== ARPC2 (Actin-related protein 2/3 complex subunit 2), Bos taurus [Q3MHR7] ==

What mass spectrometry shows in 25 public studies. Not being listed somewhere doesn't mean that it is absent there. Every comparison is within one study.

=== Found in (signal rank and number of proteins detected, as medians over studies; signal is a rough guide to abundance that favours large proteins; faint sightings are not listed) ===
* granulosa cells [no. 83 of 4100 (1 study)]
* peripheral blood lymphocytes [no. 71 of 1900 (1 study)]
* soft palate epithelial cells (Bos taurus with Foot-and-mouth disease virus) [no. 120 of 2400 (1 study)]
* MDBK cells [no. 250 of 3100 (1 study)]
* MDBK cells (Bos taurus with Caprine alphaherpesvirus 1) [no. 260 of 3100 (1 study)]
* myoblasts [no. 360 of 4800 (1 study)]
* milk somatic cells [no. 240 of 1500 (1 study)]
* rumen epithelium [no. 350 of 3000 (1 study)]
* endometrial epithelial cells [no. 270 of 1700 (1 study)]
* kidney [no. 540 of 5200 (1 study)]
* submandibular gland [no. 430 of 3100 (1 study)]
* arcuate nucleus [no. 560 of 4300 (1 study)]
* anterior pituitary [no. 540 of 3800 (1 study)]
* testis [no. 710 of 4400 (1 study)]
* oocytes [no. 340 of 840 (1 study)]
* corpus luteum [no. 560 of 1700 (1 study)]
* blastocyst [no. 710 of 2200 (2 studies, 450 to 960)]
* cerebral cortex [no. 600 of 1200 (1 study)]
* liver [no. 490 of 720 (1 study)]
* 4-6 cell embryo [no. 800 of 1600 (1 study)]
* 8-12 cell embryo [no. 830 of 1600 (1 study)]
* embryo [no. 900 of 1700 (1 study)]
* vitreous humor [no. 750 of 1200 (1 study)]
* cumulus cells [no. 1200 of 2100 (1 study)]

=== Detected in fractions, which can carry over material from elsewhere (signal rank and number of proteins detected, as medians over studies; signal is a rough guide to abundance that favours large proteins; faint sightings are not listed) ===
* BL20 cells, extracellular vesicles (Bos taurus with Theileria annulata) [no. 180 of 810 (1 study)]
* lens cortex, insoluble fraction [no. 300 of 1200 (1 study)]
* ovarian medulla, decellularized extracellular matrix [no. 420 of 2200 (1 study)]
* oviduct, decellularized extracellular matrix [no. 510 of 2500 (1 study)]
* ovarian cortex, decellularized extracellular matrix [no. 560 of 1900 (1 study)]